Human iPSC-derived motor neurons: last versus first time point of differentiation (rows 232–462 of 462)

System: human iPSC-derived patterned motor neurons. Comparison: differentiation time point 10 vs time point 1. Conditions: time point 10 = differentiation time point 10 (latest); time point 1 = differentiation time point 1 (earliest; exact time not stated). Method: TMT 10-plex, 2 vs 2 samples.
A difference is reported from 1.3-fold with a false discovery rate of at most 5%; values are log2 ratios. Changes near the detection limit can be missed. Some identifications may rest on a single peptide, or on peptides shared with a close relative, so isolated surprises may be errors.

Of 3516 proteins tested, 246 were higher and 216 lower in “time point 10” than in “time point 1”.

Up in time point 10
gene,accession,description,log2_ratio,same_direction_in
MAP1A,P78559,Microtubule-associated protein 1A,+2.3,2/2
KIF21B,O75037,Kinesin-like protein KIF21B,+2.3,2/2
PIP4K2A,P48426,Phosphatidylinositol 5-phosphate 4-kinase type-2 alpha,+2.3,2/2
TMSB15A,P0CG34,Thymosin beta-15A,+2.3,2/2
CORO7,P57737,Coronin-7,+2.2,2/2
PFN2,P35080,Profilin-2,+2.2,2/2
CFL2,Q9Y281,Cofilin-2,+2.2,2/2
EPHB2,P29323,Ephrin type-B receptor 2,+2.2,2/2
CPE,P16870,Carboxypeptidase E,+2.2,2/2
PPP3CA,Q08209,Protein phosphatase 3 catalytic subunit alpha,+2.2,2/2
SYT1,P21579,Synaptotagmin-1,+2.2,2/2
RAB3A,P20336,Ras-related protein Rab-3A,+2.2,2/2
DNM1,Q05193,Dynamin-1,+2.2,2/2
BRSK2,Q8IWQ3,Serine/threonine-protein kinase BRSK2,+2.2,2/2
ATP9A,O75110,Probable phospholipid-transporting ATPase IIA,+2.2,2/2
SV2A,Q7L0J3,Synaptic vesicle glycoprotein 2A,+2.2,2/2
ARL8A,Q96BM9,ADP-ribosylation factor-like protein 8A,+2.1,2/2
NEO1,Q92859,Neogenin,+2.1,2/2
CRABP2,P29373,Cellular retinoic acid-binding protein 2,+2.1,2/2
SYNRG,Q9UMZ2,Synergin gamma,+2.1,2/2
ZNF512,Q96ME7,Zinc finger protein 512,+2.1,2/2
ANXA4,P09525,Annexin A4,+2.1,2/2
KALRN,O60229,Kalirin,+2.1,2/2
ACYP1,P07311,Acylphosphatase-1,+2.1,2/2
WASHC4,Q2M389,WASH complex subunit 4,+2.1,2/2
GPSM1,Q86YR5,G-protein-signaling modulator 1,+2.1,2/2
SESTD1,Q86VW0,SEC14 domain and spectrin repeat-containing protein 1,+2.1,2/2
NNT,Q13423,"NAD(P) transhydrogenase, mitochondrial",+2.0,2/2
MACROH2A2,Q9P0M6,Core histone macro-H2A.2,+2.0,2/2
DDAH2,O95865,Putative hydrolase DDAH2,+2.0,2/2
MPP2,Q14168,MAGUK p55 subfamily member 2,+2.0,2/2
ATP1B1,P05026,Sodium/potassium-transporting ATPase subunit beta-1,+2.0,2/2
VANGL2,Q9ULK5,Vang-like protein 2,+2.0,2/2
EIF4A2,Q14240,Eukaryotic initiation factor 4A-II,+2.0,2/2
CTSB,P07858,Cathepsin B,+2.0,2/2
XPR1,Q9UBH6,Solute carrier family 53 member 1,+2.0,2/2
PRKAR2A,P13861,cAMP-dependent protein kinase type II-alpha regulatory subunit,+1.9,2/2
TUBB2B,Q9BVA1,Tubulin beta-2B chain,+1.9,2/2
BASP1,P80723,Brain acid soluble protein 1,+1.9,2/2
ATP6V0A1,Q93050,V-type proton ATPase 116 kDa subunit a 1,+1.9,2/2
TRIM2,Q9C040,Tripartite motif-containing protein 2,+1.9,2/2
AK1,P00568,Adenylate kinase isoenzyme 1,+1.9,2/2
TMPRSS13,Q9BYE2,Transmembrane protease serine 13,+1.9,2/2
CEP170,Q5SW79,Centrosomal protein of 170 kDa,+1.9,2/2
PAK3,O75914,Serine/threonine-protein kinase PAK 3,+1.9,2/2
SPTBN2,O15020,"Spectrin beta chain, non-erythrocytic 2",+1.9,2/2
RTN3,O95197,Reticulon-3,+1.9,2/2
KLC1,Q07866,Kinesin light chain 1,+1.9,2/2
TOLLIP,Q9H0E2,Toll-interacting protein,+1.9,2/2
KLC2,Q9H0B6,Kinesin light chain 2,+1.9,2/2
NSF,P46459,Vesicle-fusing ATPase,+1.9,2/2
NUDT3,O95989,Diphosphoinositol polyphosphate phosphohydrolase 1,+1.9,2/2
CLTB,P09497,Clathrin light chain B,+1.9,2/2
AKAP9,Q99996,A-kinase anchor protein 9,+1.9,2/2
KIDINS220,Q9ULH0,Kinase D-interacting substrate of 220 kDa,+1.9,2/2
EDIL3,O43854,EGF-like repeat and discoidin I-like domain-containing protein 3,+1.8,2/2
RAB6B,Q9NRW1,Ras-related protein Rab-6B,+1.8,2/2
ATP6V1H,Q9UI12,V-type proton ATPase subunit H,+1.8,2/2
DPYSL3,Q14195,Dihydropyrimidinase-related protein 3,+1.8,2/2
STX7,O15400,Syntaxin-7,+1.8,2/2
CAP2,P40123,Adenylyl cyclase-associated protein 2,+1.8,2/2
MAP1LC3B2,A6NCE7,Microtubule-associated protein 1 light chain 3 beta 2,+1.8,2/2
PTPRS,Q13332,Receptor-type tyrosine-protein phosphatase S,+1.8,2/2
NAPG,Q99747,Gamma-soluble NSF attachment protein,+1.8,2/2
FAHD1,Q6P587,"Oxaloacetate tautomerase FAHD1, mitochondrial",+1.8,2/2
ATP6V1B2,P21281,"V-type proton ATPase subunit B, brain isoform",+1.8,2/2
HSDL1,Q3SXM5,Inactive hydroxysteroid dehydrogenase-like protein 1,+1.7,2/2
PAFAH1B3,Q15102,Platelet-activating factor acetylhydrolase IB subunit alpha1,+1.7,2/2
LSS,P48449,Lanosterol synthase,+1.7,2/2
CORO1C,Q9ULV4,Coronin-1C,+1.7,2/2
FABP3,P05413,"Fatty acid-binding protein, heart",+1.7,2/2
TUBB2A,Q13885,Tubulin beta-2A chain,+1.7,2/2
SCRN1,Q12765,Secernin-1,+1.7,2/2
GSK3A,P49840,Glycogen synthase kinase-3 alpha,+1.6,2/2
CAMK2D,Q13557,Calcium/calmodulin-dependent protein kinase type II subunit delta,+1.6,2/2
CTBP1,Q13363,C-terminal-binding protein 1,+1.6,2/2
H1-0,P07305,Histone H1.0,+1.6,2/2
ATP6V0D1,P61421,V-type proton ATPase subunit d 1,+1.6,2/2
IMPA1,P29218,Inositol monophosphatase 1,+1.6,2/2
PTPN1,P18031,Tyrosine-protein phosphatase non-receptor type 1,+1.6,2/2
GABARAPL2,P60520,Gamma-aminobutyric acid receptor-associated protein-like 2,+1.6,2/2
CD59,P13987,CD59 glycoprotein,+1.6,2/2
IRGQ,Q8WZA9,Immunity-related GTPase family Q protein,+1.6,2/2
HMGN2,P05204,Non-histone chromosomal protein HMG-17,+1.6,2/2
DLGAP4,Q9Y2H0,Disks large-associated protein 4,+1.6,2/2
FLNC,Q14315,Filamin-C,+1.5,2/2
CIRBP,Q14011,Cold-inducible RNA-binding protein,+1.5,2/2
GNB1,P62873,Guanine nucleotide-binding protein G(I)/G(S)/G(T) subunit beta-1,+1.5,2/2
PTMS,P20962,Parathymosin,+1.5,2/2
MARCKS,P29966,Myristoylated alanine-rich C-kinase substrate,+1.5,2/2
CLASP2,O75122,CLIP-associating protein 2,+1.5,2/2
PAFAH1B1,P43034,Platelet-activating factor acetylhydrolase IB subunit beta,+1.4,2/2
CDC42BPB,Q9Y5S2,Serine/threonine-protein kinase MRCK beta,+1.4,2/2
PGM2L1,Q6PCE3,"Glucose 1,6-bisphosphate synthase",+1.4,2/2
IDH2,P48735,"Isocitrate dehydrogenase [NADP], mitochondrial",+1.4,2/2
ATP2B1,P20020,Plasma membrane calcium-transporting ATPase 1,+1.4,2/2
HINT1,P49773,Adenosine 5'-monophosphoramidase HINT1,+1.4,2/2
MVD,P53602,Diphosphomevalonate decarboxylase,+1.4,2/2
ATP6V1A,P38606,V-type proton ATPase catalytic subunit A,+1.4,2/2
QDPR,P09417,Dihydropteridine reductase,+1.3,2/2
MARCKSL1,P49006,MARCKS-related protein,+1.3,2/2
STMN1,P16949,Stathmin,+1.3,2/2
MYEF2,Q9P2K5,Myelin expression factor 2,+1.3,2/2
DCTN1,Q14203,Dynactin subunit 1,+1.3,2/2
PLD3,Q8IV08,5'-3' exonuclease PLD3,+1.3,2/2
FDFT1,P37268,Squalene synthase,+1.3,2/2
UCHL1,P09936,Ubiquitin carboxyl-terminal hydrolase isozyme L1,+1.3,2/2
OXCT1,P55809,"Succinyl-CoA:3-ketoacid coenzyme A transferase 1, mitochondrial",+1.3,2/2
ACOT7,O00154,Cytosolic acyl coenzyme A thioester hydrolase,+1.3,2/2
ERC1,Q8IUD2,ELKS/Rab6-interacting/CAST family member 1,+1.3,2/2
DYNC1LI2,O43237,Cytoplasmic dynein 1 light intermediate chain 2,+1.3,2/2
MACROH2A1,O75367,Core histone macro-H2A.1,+1.2,2/2
DYNLL2,Q96FJ2,"Dynein light chain 2, cytoplasmic",+1.2,2/2
PYGB,P11216,"Glycogen phosphorylase, brain form",+1.2,2/2
NES,P48681,Nestin,+1.2,2/2
COTL1,Q14019,Coactosin-like protein,+1.2,2/2
VAT1,Q99536,Synaptic vesicle membrane protein VAT-1 homolog,+1.2,2/2
FSCN1,Q16658,Fascin,+1.2,2/2
TUBB4B,P68371,Tubulin beta-4B chain,+1.1,2/2
SARS1,P49591,"Serine--tRNA ligase, cytoplasmic",+1.1,2/2
ACAT2,Q9BWD1,"Acetyl-CoA acetyltransferase, cytosolic",+1.1,2/2
EPB41,P11171,Protein 4.1,+1.1,2/2
VIM,P08670,Vimentin,+1.1,2/2
CASK,O14936,Peripheral plasma membrane protein CASK,+1.0,2/2
TMSB4X,P62328,Thymosin beta-4,+1.0,2/2
VPS35,Q96QK1,Vacuolar protein sorting-associated protein 35,+1.0,2/2
PFKM,P08237,"ATP-dependent 6-phosphofructokinase, muscle type",+1.0,2/2
CKB,P12277,Creatine kinase B-type,+1.0,2/2
YWHAG,P61981,14-3-3 protein gamma,+1.0,2/2
YWHAQ,P27348,14-3-3 protein theta,+0.8,2/2

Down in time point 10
gene,accession,protein_name,log2_ratio,same_direction_in
RPL34,P49207,Large ribosomal subunit protein eL34,-1.4,2/2
RPS7,P62081,Small ribosomal subunit protein eS7,-1.4,2/2
EIF3G,O75821,Eukaryotic translation initiation factor 3 subunit G,-1.4,2/2
TIMM8B,Q9Y5J9,Mitochondrial import inner membrane translocase subunit Tim8 B,-1.4,2/2
RPL23A,P62750,Large ribosomal subunit protein uL23,-1.4,2/2
HSPE1,P61604,"10 kDa heat shock protein, mitochondrial",-1.4,2/2
RACK1,P63244,Small ribosomal subunit protein RACK1,-1.4,2/2
SRSF9,Q13242,Serine/arginine-rich splicing factor 9,-1.4,2/2
RPL4,P36578,Large ribosomal subunit protein uL4,-1.4,2/2
ATIC,P31939,Bifunctional purine biosynthesis protein ATIC,-1.4,2/2
RPL35,P42766,Large ribosomal subunit protein uL29,-1.4,2/2
CLIC4,Q9Y696,Chloride intracellular channel protein 4,-1.4,2/2
C1QBP,Q07021,"Complement component 1 Q subcomponent-binding protein, mitochondrial",-1.3,2/2
MCM3,P25205,DNA replication licensing factor MCM3,-1.3,2/2
PFN1,P07737,Profilin-1,-1.3,2/2
PPP1R12A,O14974,Protein phosphatase 1 regulatory subunit 12A,-1.3,2/2
WDHD1,O75717,WD repeat and HMG-box DNA-binding protein 1,-1.3,2/2
CAD,P27708,Multifunctional protein CAD,-1.3,2/2
PSIP1,O75475,PC4 and SFRS1-interacting protein,-1.3,2/2
SMC4,Q9NTJ3,Structural maintenance of chromosomes protein 4,-1.3,2/2
PDLIM1,O00151,PDZ and LIM domain protein 1,-1.3,2/2
CSE1L,P55060,Exportin-2,-1.3,2/2
PLS3,P13797,Plastin-3,-1.3,2/2
DDX18,Q9NVP1,ATP-dependent RNA helicase DDX18,-1.3,2/2
ETF1,P62495,Eukaryotic peptide chain release factor subunit 1,-1.3,2/2
SNRPA1,P09661,U2 small nuclear ribonucleoprotein A',-1.3,2/2
RPS4X,P62701,"Small ribosomal subunit protein eS4, X isoform",-1.3,2/2
USO1,O60763,General vesicular transport factor p115,-1.3,2/2
HNRNPF,P52597,Heterogeneous nuclear ribonucleoprotein F,-1.3,2/2
RPS2,P15880,Small ribosomal subunit protein uS5,-1.3,2/2
MTHFD1,P11586,"C-1-tetrahydrofolate synthase, cytoplasmic",-1.3,2/2
RPS16,P62249,Small ribosomal subunit protein uS9,-1.3,2/2
ARF3,P61204,ADP-ribosylation factor 3,-1.3,2/2
EIF5A,P63241,Eukaryotic translation initiation factor 5A-1,-1.3,2/2
G3BP1,Q13283,Ras GTPase-activating protein-binding protein 1,-1.3,2/2
ZC3H18,Q86VM9,Zinc finger CCCH domain-containing protein 18,-1.3,2/2
EEF2,P13639,Elongation factor 2,-1.2,2/2
RPS24,P62847,Small ribosomal subunit protein eS24,-1.2,2/2
MCM6,Q14566,DNA replication licensing factor MCM6,-1.2,2/2
EIF4B,P23588,Eukaryotic translation initiation factor 4B,-1.2,2/2
RPL31,P62899,Large ribosomal subunit protein eL31,-1.2,2/2
RPS29,P62273,Small ribosomal subunit protein uS14,-1.2,2/2
RPL8,P62917,Large ribosomal subunit protein uL2,-1.2,2/2
RPS26,P62854,Small ribosomal subunit protein eS26,-1.2,2/2
RPL18,Q07020,Large ribosomal subunit protein eL18,-1.2,2/2
RPL15,P61313,Large ribosomal subunit protein eL15,-1.2,2/2
SNRNP70,P08621,U1 small nuclear ribonucleoprotein 70 kDa,-1.2,2/2
RPL32,P62910,Large ribosomal subunit protein eL32,-1.2,2/2
PAICS,P22234,Bifunctional phosphoribosylaminoimidazole carboxylase/phosphoribosylaminoimidazole succinocarboxamide synthetase,-1.2,2/2
NAA15,Q9BXJ9,"N-alpha-acetyltransferase 15, NatA auxiliary subunit",-1.2,2/2
ATP1B3,P54709,Sodium/potassium-transporting ATPase subunit beta-3,-1.2,2/2
CAPRIN1,Q14444,Caprin-1,-1.2,2/2
EIF3A,Q14152,Eukaryotic translation initiation factor 3 subunit A,-1.2,2/2
RRBP1,Q9P2E9,Ribosome-binding protein 1,-1.1,2/2
PHB2,Q99623,Prohibitin-2,-1.1,2/2
RPL11,P62913,Large ribosomal subunit protein uL5,-1.1,2/2
RPL37A,P61513,Large ribosomal subunit protein eL43,-1.1,2/2
DNAJC8,O75937,DnaJ homolog subfamily C member 8,-1.1,2/2
LRPPRC,P42704,"Leucine-rich PPR motif-containing protein, mitochondrial",-1.1,2/2
EEF1D,P29692,Elongation factor 1-delta,-1.1,2/2
RPS17,P08708,Small ribosomal subunit protein eS17,-1.1,2/2
RPL24,P83731,Large ribosomal subunit protein eL24,-1.1,2/2
SSBP1,Q04837,"Single-stranded DNA-binding protein, mitochondrial",-1.1,2/2
MCM5,P33992,DNA replication licensing factor MCM5,-1.1,2/2
PABPC1,P11940,Polyadenylate-binding protein 1,-1.1,2/2
LTA4H,P09960,Leukotriene A-4 hydrolase,-1.1,2/2
EIF4G1,Q04637,Eukaryotic translation initiation factor 4 gamma 1,-1.1,2/2
MCM4,P33991,DNA replication licensing factor MCM4,-1.1,2/2
RPSA,P08865,Small ribosomal subunit protein uS2,-1.1,2/2
TARS1,P26639,"Threonine--tRNA ligase 1, cytoplasmic",-1.1,2/2
EIF3F,O00303,Eukaryotic translation initiation factor 3 subunit F,-1.1,2/2
LIN28A,Q9H9Z2,Protein lin-28 homolog A,-1.1,2/2
RPL30,P62888,Large ribosomal subunit protein eL30,-1.1,2/2
RPL27,P61353,Large ribosomal subunit protein eL27,-1.1,2/2
TCEA1,P23193,Transcription elongation factor A protein 1,-1.0,2/2
NLN,Q9BYT8,"Neurolysin, mitochondrial",-1.0,2/2
HSD17B4,P51659,Peroxisomal multifunctional enzyme type 2,-1.0,2/2
NPM1,P06748,Nucleophosmin,-1.0,2/2
RPL10,P27635,Large ribosomal subunit protein uL16,-1.0,2/2
HNRNPA2B1,P22626,Heterogeneous nuclear ribonucleoproteins A2/B1,-1.0,2/2
GAPDH,P04406,Glyceraldehyde-3-phosphate dehydrogenase,-1.0,2/2
DEK,P35659,Protein DEK,-1.0,2/2
EIF3B,P55884,Eukaryotic translation initiation factor 3 subunit B,-1.0,2/2
HNRNPC,P07910,Heterogeneous nuclear ribonucleoproteins C1/C2,-1.0,2/2
RPL21,P46778,Large ribosomal subunit protein eL21,-1.0,2/2
GART,P22102,Trifunctional purine biosynthetic protein adenosine-3,-1.0,2/2
IMPDH2,P12268,Inosine-5'-monophosphate dehydrogenase 2,-1.0,2/2
THRAP3,Q9Y2W1,Thyroid hormone receptor-associated protein 3,-1.0,2/2
FKBP4,Q02790,Peptidyl-prolyl cis-trans isomerase FKBP4,-1.0,2/2
MSH6,P52701,DNA mismatch repair protein Msh6,-1.0,2/2
RPS3A,P61247,Small ribosomal subunit protein eS1,-1.0,2/2
CACYBP,Q9HB71,Calcyclin-binding protein,-1.0,2/2
RPL7A,P62424,Large ribosomal subunit protein eL8,-0.9,2/2
SSB,P05455,Lupus La protein,-0.9,2/2
TALDO1,P37837,Transaldolase,-0.9,2/2
EIF4A1,P60842,Eukaryotic initiation factor 4A-I,-0.9,2/2
RPL3,P39023,Large ribosomal subunit protein uL3,-0.9,2/2
HSP90AB1,P08238,Heat shock protein HSP 90-beta,-0.9,2/2
TRIM28,Q13263,Transcription intermediary factor 1-beta,-0.9,2/2
FLNB,O75369,Filamin-B,-0.9,2/2
DDX5,P17844,Probable ATP-dependent RNA helicase DDX5,-0.9,2/2